**PE 44:5**

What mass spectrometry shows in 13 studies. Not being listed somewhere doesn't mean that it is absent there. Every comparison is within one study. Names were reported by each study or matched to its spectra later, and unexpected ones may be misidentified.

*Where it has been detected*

• Huh-7 Lok cells (Homo sapiens): 2 studies
• liver (Mus musculus): 2 studies
• Huh7 cells (Homo sapiens): 1 study
• prostate (Homo sapiens): 1 study
• 22Rv1 cells (Homo sapiens): 1 study
• HEK293T cells (Homo sapiens): 1 study
• epididymal adipose tissue (Mus musculus): 1 study
• cerebral cortex (Mus musculus): 1 study
• skeletal muscle (Mus musculus): 1 study
• kidney (Mus musculus): 1 study
• brain (Mus musculus): 1 study
• spinal cord (Mus musculus): 1 study
• colon (Rattus norvegicus): 1 study
• intestinal neoplasm (Rattus norvegicus): 1 study
• cultured cells (Trypanosoma brucei brucei): 1 study

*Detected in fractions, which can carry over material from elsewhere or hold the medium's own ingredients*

• skeletal muscle, mitochondria (Mus musculus): 1 study

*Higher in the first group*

• liver of male C57BL/6J mice; aged (112 weeks) vs young (8 weeks): 1.5× (n=5)

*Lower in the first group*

• femoral muscle of male C57BL/6J mice; aged (112 weeks) vs young (8 weeks): 1.6× (n=5)